KLK6 – Kallikrein-6 isoform A preproprotein, Macaca mulatta [F6XIP4]

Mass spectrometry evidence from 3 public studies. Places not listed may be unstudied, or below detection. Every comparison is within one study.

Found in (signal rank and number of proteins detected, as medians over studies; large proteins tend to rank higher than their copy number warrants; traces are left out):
- cerebrospinal fluid — rank 39 of 750 (1 study)
- skin of back — rank 1700 of 5300 (1 study)
- facial skin — rank 1500 of 3400 (1 study)

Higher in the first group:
- gestation day 110 vs day 85 [albumin-depleted amniotic fluid from pregnant rhesus macaques]: 6.5x (n=7)

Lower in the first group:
- gestation day 135 vs day 110 [albumin-depleted amniotic fluid from pregnant rhesus macaques]: 6.2x (n=7)